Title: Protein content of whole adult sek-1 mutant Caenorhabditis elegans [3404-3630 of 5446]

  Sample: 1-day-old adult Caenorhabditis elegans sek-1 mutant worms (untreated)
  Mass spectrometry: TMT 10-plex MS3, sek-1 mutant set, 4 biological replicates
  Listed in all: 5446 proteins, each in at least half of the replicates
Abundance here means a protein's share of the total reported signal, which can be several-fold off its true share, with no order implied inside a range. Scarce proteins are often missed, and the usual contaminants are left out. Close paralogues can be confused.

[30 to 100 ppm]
gene_name,accession,protein
acl-11,Q95R12,ACyLtransferase-like
algn-8,P52887,"Dolichyl pyrophosphate Glc1Man9GlcNAc2 alpha-1,3-glucosyltransferase"
aman-1,Q20829,Alpha-mannosidase
apb-3,O45718,AP-3 complex subunit beta
aprt-1,P91455,Adenine phosphoribosyltransferase
aqp-2,Q17571,AQuaPorin or aquaglyceroporin related
ari-1.1,O01965,E3 ubiquitin-protein ligase ari-1.1
arrd-13,O17982,ARRestin Domain protein
atg-7,G5EBK4,AuTophaGy (Yeast Atg homolog)
atg-9,Q9TXN6,Autophagy-related protein 9
B0001.8,K8ESC8,SET domain-containing protein
B0281.3,O16614,RING-type domain-containing protein
B0336.13,Q9BIB4,Transcription initiation factor IIA small chain homolog
B0393.3,Q17492,F-box domain-containing protein
bam-2,G5ECL4,Neurexin-related protein bam-2
best-17,Q22566,Bestrophin homolog 17
bet-2,A0A0K3AWB8,BET (Two bromodomains) family protein
brc-2,G5EG86,DNA repair protein brc-2
brf-1,A0A131MCT5,BRF (Transcription factor) homolog
bub-3,Q9XWH0,Mitotic checkpoint protein bub-3
C05D2.10,Q95X42,WD repeat-containing protein 37
C10C5.3,Q17898,Aminoacylase
C15C6.4,Q9XVT1,Ribonuclease P protein subunit p29
C15F1.1,Q9N5X8,Uncharacterized protein
C38H2.2,Q18515,Glycoprotein-N-acetylgalactosamine 3-beta-galactosyltransferase 1
C45E5.1,Q18645,Glycerol-3-phosphate phosphatase
C45G9.5,Q09278,Uncharacterized protein C45G9.5
C48B4.6,P34360,Uncharacterized protein C48B4.6
C49A9.6,O44150,MATH (Meprin-associated Traf homology) domain containing
C50F4.1,Q18739,CHK kinase-like domain-containing protein
cbl-1,O02215,Cystathionine Beta Lyase
cdk-12,P46551,Cyclin-dependent kinase 12
cdl-1,Q09599,Histone RNA hairpin-binding protein
CELE_E04F6.9,Q19064,Periplasmic protein
CELE_F02C12.1,Q19107,ZZ-type domain-containing protein
CELE_F09F7.5,Q19275,CRIB domain-containing protein
CELE_F10D11.6,H9G2Z8,BPI1 domain-containing protein
CELE_F11D5.1,H2KZQ0,PH domain-containing protein
CELE_F11E6.7,Q9XVR0,CID domain-containing protein
CELE_F22D6.2,Q19723,AN1-type domain-containing protein
CELE_F25H8.2,Q19788,H/ACA ribonucleoprotein complex non-core subunit NAF1
CELE_F26E4.2,O18686,Tnp_DDE_dom domain-containing protein
CELE_F27C1.2,P91284,Copper transport protein
CELE_F35D11.5,Q20033,Cytochrome c oxidase assembly factor 3
CELE_F36A2.12,Q9XVP2,Thymosin beta
CELE_F40F4.7,Q20220,N-terminal methionine N(alpha)-acetyltransferase NatE
CELE_F53C3.13,H2KZD2,Phosphatidic acid phosphatase type 2/haloperoxidase domain-containing protein
CELE_K03H1.7,Q21196,Ovule protein
CELE_K07F5.15,I7J4C6,Leydig cell tumor 10 kDa protein homolog
CELE_K10B3.1,G4S035,Small EDRK-rich factor-like N-terminal domain-containing protein
CELE_M01E11.2,P91401,Beta-catenin-like protein 1 N-terminal domain-containing protein
CELE_M01G5.1,O76686,Casc1_N domain-containing protein
CELE_R02D3.4,O44500,Protein asunder
CELE_R03E9.2,Q21662,Glycosyl hydrolase family 63 C-terminal domain-containing protein
CELE_R102.2,Q21888,DUF4440 domain-containing protein
CELE_R12C12.5,Q21959,Charged multivesicular body protein 4b
CELE_R74.8,O45722,RING-type domain-containing protein
CELE_T04A8.8,Q22144,Rad60/SUMO-like domain-containing protein
CELE_T08H10.3,Q22349,Uncharacterized protein
CELE_T10G3.3,P92020,Abnormal cell migration protein 18-like fibronectin type I domain-containing protein
CELE_T12D8.10,Q69ZI6,BolA family protein
CELE_T17H7.1,Q22537,SXP/RAL-2 family protein Ani s 5-like cation-binding domain-containing protein
CELE_T21C9.6,Q22649,Phosphoenolpyruvate synthase
CELE_T26A5.2,H2KYG8,ANK_REP_REGION domain-containing protein
CELE_T27F6.7,O45871,Uncharacterized protein
CELE_W03F9.4,O16992,Choline/carnitine acyltransferase domain-containing protein
CELE_W04A4.5,O18167,INTegrator complex Subunit homolog
CELE_W05H9.2,Q23178,"Dynein heavy chain 7, axonemal"
CELE_W06B4.1,Q23196,Lipase_3 domain-containing protein
CELE_W06B4.2,Q23195,N-acetyl-D-glucosamine kinase
CELE_Y116A8C.10,D0FK02,Rab-like protein 3
CELE_Y18H1A.4,Q9BL94,Histidine phosphatase family protein
CELE_Y43F8B.2,Q9XWX6,GSKIP domain-containing protein
CELE_Y49E10.4,Q9XTU8,protein disulfide-isomerase
CELE_Y54E10BR.5,Q9N3D0,Signal peptidase complex catalytic subunit SEC11
CELE_Y56A3A.31,A0A1C3NSQ4,SOSS complex subunit A homolog
CELE_Y57G11A.2,G5EBG1,Vitelline membrane outer layer protein 1
CELE_Y57G7A.6,O76623,Domain of unknown function WSN domain-containing protein
CELE_Y58A7A.3,Q966A6,IBR domain-containing protein
CELE_Y69A2AR.1,H2L0R8,Uncharacterized protein
CELE_Y71F9AL.1,Q9N4H1,tRNA (guanine(10)-N(2))-methyltransferase TRMT11
CELE_Y71H2AM.3,Q2AAC0,E3 ubiquitin-protein ligase E3D
CELE_Y73F8A.24,K8F7X5,General transcription factor IIH subunit 4
CELE_Y73F8A.26,Q9NA33,Leprecan-like alpha-helical domain-containing protein
CELE_Y73F8A.27,Q9NA32,2Fe-2S ferredoxin-type domain-containing protein
CELE_Y76A2B.5,Q9XWC9,"Methylmalonic aciduria and homocystinuria type D homolog, mitochondrial"
CELE_Y92H12BL.4,Q9BKW0,MTTase N-terminal domain-containing protein
CELE_ZK1058.5,Q23383,tRNA N(3)-methylcytidine methyltransferase
CELE_ZK1127.13,E1B6Q6,Phage tail protein
CELE_ZK228.3,O46009,YitH/HolE acetyltransferase (GNAT) domain-containing protein
CELE_ZK354.2,H2KZZ9,Protein kinase domain-containing protein
CELE_ZK550.5,O62514,phytanoyl-CoA dioxygenase
CELE_ZK813.3,Q23604,FIP (Fungus-Induced Protein) Related
chat-1,H2L0H3,CDC50 family protein chat-1
chd-3,Q22516,Chromodomain-helicase-DNA-binding protein 3 homolog
chn-1,G5ECY6,C-term of Hsp70-iNteracting protein (CHIP family)
col-42,Q8I4C0,COLlagen
cox-16,A0A1N7SYS3,"Cytochrome c oxidase assembly protein COX16 homolog, mitochondrial"
cpin-1,Q20166,CyPIN (Guanine aminohydrolase) homolog
cpsf-3,Q95PY8,Cleavage and Polyadenylation Specificity Factor
cpx-1,Q9GUM7,Putative complexin-1
cyb-3,Q10654,G2/mitotic-specific cyclin-B3
D1044.1,P41949,Uncharacterized kinase-like protein D1044.1
ddo-3,O01739,D-aspartate oxidase 3
dnj-10,Q8TA83,DnaJ homolog dnj-10
dro-1,O45550,DR1 (One) transcription factor family
ekl-4,A8XQE0,DNA methyltransferase 1-associated protein 1
elpc-3,Q23651,Elongator complex protein 3
eral-1,Q09523,"GTPase Era, mitochondrial"
esyt-2,O76835,Extended SYnapTotagmin homolog
exos-8,Q95QG7,EXOSome (Multiexonuclease complex) component
F21D5.5,Q19683,Uncharacterized protein F21D5.5
F22B5.10,Q19714,Calcium load-activated calcium channel homolog
F26A3.7,Q93591,Uncharacterized protein F26A3.7
F32A5.4,Q19948,Uncharacterized protein F32A5.4
famk-1,Q9XTW2,Extracellular serine/threonine protein kinase CeFam20
farl-11,A0A1D3PCL0,FAR (Factor ARrest) Like
fath-1,Q9XVS0,Fatty acid 2-hydroxylase
fcho-1,Q9TXS0,FCH domain Only (FCH stands for Fes/CIP4 homology domain)
fmo-5,G5ED43,Flavin-containing monooxygenase
frm-5.1,H8W3Y2,FERM domain (Protein4.1-ezrin-radixin-moesin) family
gbh-1,Q19000,Probable gamma-butyrobetaine dioxygenase
glrx-10,Q9N456,Glutaredoxin-1
gls-1,Q8I4M5,Germline survival defective-1
gop-2,P46577,GPN-loop GTPase 1
gyg-1,H2KYQ5,Glycogenin-1
gyg-2,O45819,GlYcoGenin like
H14A12.3,O17213,Protein rogdi homolog
ham-3,Q09646,SWI/SNF chromatin-remodeling accessory subunit 1
herc-1,Q9BL11,HECT and RCC domain E3 ubiquitin ligase
hmgr-1,Q19207,3-hydroxy-3-methylglutaryl coenzyme A reductase
hprt-1,Q9NF11,Hypoxanthine PhosphoRibosylTransferase homolog
hsb-1,Q9U3B7,Heat Shock factor Binding protein
hsp-16.1,P34696,Heat shock protein Hsp-16.1/Hsp-16.11
hum-2,G8JY81,"Heavy chain, Unconventional Myosin"
icln-1,G5EG22,ICLN (ICLn) ion channel homolog
ikb-1,G5EFS1,I Kappa B homolog
inx-13,O44887,Innexin
ire-1,Q09499,Serine/threonine-protein kinase/endoribonuclease ire-1
K02F3.12,Q9TXJ8,Putative ATP-dependent DNA helicase Q1
knl-1,P34278,Outer kinetochore KNL1 complex subunit knl-1
lact-4,Q21523,Beta-LACTamase domain containing
lec-4,Q18625,Galectin
let-92,G5EGK8,Serine/threonine-protein phosphatase 2A catalytic subunit
lin-7,A5PEX5,Protein lin-7 homolog
lpr-5,Q23163,LiPocalin-Related protein
mans-3,Q22120,"alpha-1,2-Mannosidase"
mdt-17,Q9NAL4,Mediator of RNA polymerase II transcription subunit 17
mes-2,O17514,Histone-lysine N-methyltransferase mes-2
mes-6,Q9GYS1,Polycomb protein mes-6
met-1,A4LBC2,Histone-lysine N-methyltransferase
mif-1,Q9U228,MIF (Macrophage migration Inhibitory Factor) related
mrp-1,Q3S1M2,ABC-type glutathione-S-conjugate transporter
mrpl-1,Q7KPW7,"Mitochondrial Ribosomal Protein, Large"
mrps-14,P49391,Small ribosomal subunit protein uS14m
mrps-18a,Q95PY4,"Mitochondrial Ribosomal Protein, Small"
msrp-5,O16595,MS Related Protein
mtm-9,Q965W9,Myotubularin-related protein 9
mtrf-1L,O44568,"Probable peptide chain release factor 1, mitochondrial"
mut-14,Q17978,MUTator
mut-16,O62011,MUTator
myo-6,O62244,MYOsin heavy chain structural genes
nbet-1,G5EEU1,BET1 homolog
nep-2,O44857,Neprilysin-2
nhl-1,Q03601,RING finger protein nhl-1
noca-1,G5EEK3,Non-centrosomal microtubule array protein 1
ntl-11,Q9NA34,NOT-Like (Yeast CCR4/NOT complex component)
orc-3,Q95Y69,ORC (Origin Recognition Complex) subunit
paf-2,Q22943,Platelet-activating factor acetylhydrolase homolog 2
papl-1,Q19553,Purple acid phosphatase
parp-2,Q09525,Poly [ADP-ribose] polymerase 2
phip-1,P90861,Protein HIstidine Phosphatase
pkc-1,H9G2Y7,Protein kinase C
pmp-2,Q18598,Peroxisomal Membrane Protein related
pqn-39,Q20576,Prion-like-(Q/N-rich)-domain-bearing protein
ptr-23,G5EE13,PaTched Related family
puf-8,Q09487,PUF (Pumilio/FBF) domain-containing
rep-1,Q9BKQ5,Rab proteins geranylgeranyltransferase component A 1
rfip-1,Q95ZS6,Rab-11 Family Interacting-Protein
rgr-1,Q03570,Mediator of RNA polymerase II transcription subunit 14
rilp-1,G5EFB9,RILP (Rab7-Interacting Lysosomal Protein) homolog
rnh-1.0,Q21024,ribonuclease H
rpb-11,Q9XVH6,Probable DNA-directed RNA polymerase II subunit RPB11
rpb-4,O02092,RNA Polymerase II (B) subunit
rpl-29,O45226,60S ribosomal protein L29
rsbp-1,Q9U379,R-Seven Binding Protein (R7BP) homolog
rtcb-1,P90838,RNA-splicing ligase RtcB homolog
selt-1.1,Q9U3N5,Thioredoxin reductase-like selenoprotein T homolog selt-1.1
set-16,G5EGI1,Histone-lysine N-methyltransferase
shc-1,Q9TYT3,SHC-transforming protein homolog 1
sid-3,Q10925,Tyrosine-protein kinase sid-3
simr-1,O01477,Protein simr-1
snpn-1,O44445,SNAPIN protein homolog
snr-1,Q17348,Small nuclear ribonucleoprotein Sm D3
spin-1,O01927,SPINster (Drosophila lysosomal permease) homolog
spp-5,Q86FL8,SaPosin-like Protein family
sqst-1,Q22436,SeQueSTosome related
sqt-1,P12114,Cuticle collagen sqt-1
sumv-1,P46582,Protein sumv-1
szy-2,Q9N537,Suppressor of ZYg-1
T23G5.2,Q03606,CRAL-TRIO domain-containing protein T23G5.2
T27F6.6,O45870,Putative neutral sphingomyelinase
tag-342,Q9XVX8,Uncharacterized protein
tbc-1,Q93534,TBC (Tre-2/Bub2/Cdc16) domain family
tbc-3,O45434,TBC (Tre-2/Bub2/Cdc16) domain family
ten-1,H1ZUX0,TENeurin
tra-3,Q22036,Calpain-5
trap-2,Q22169,Translocon-associated protein subunit beta
tufm-2,G5EDF5,Mitochondrial elongation factor Tu homologue
txdc-9,Q11183,Thioredoxin domain-containing protein 9
ubc-12,Q9XVK5,NEDD8-conjugating enzyme ubc-12
ubc-14,Q9U1Q1,UBiquitin Conjugating enzyme
ubr-1,P91133,E3 ubiquitin-protein ligase ubr-1
ugt-19,Q9TYY5,UDP-GlucuronosylTransferase
ugt-49,Q17399,UDP-glucuronosyltransferase
ugt-58,Q20086,Putative UDP-glucuronosyltransferase ugt-58
ule-1,O01780,Uterine Lumin Expressed/locailized
unc-73,O61528,Guanine nucleotide exchange factor UNC-73A
ung-1,Q9U221,Uracil-DNA glycosylase
vps-29,Q86D99,Vacuolar protein sorting-associated protein 29
vti-1,O18230,VTI (Vesicle Transport through t-SNARE Interaction) homolog
wdr-48,Q20059,WD repeat-containing protein 48 homolog
wrn-1,Q19546,ATP-dependent helicase wrn-1
xnd-1,O45134,X chromosome NonDisjunction factor
ZK1236.1,P34617,"Translation factor GUF1 homolog, mitochondrial"
zmp-4,Q23227,Zinc MetalloProtease
zyx-1,Q9U3F4,Zyxin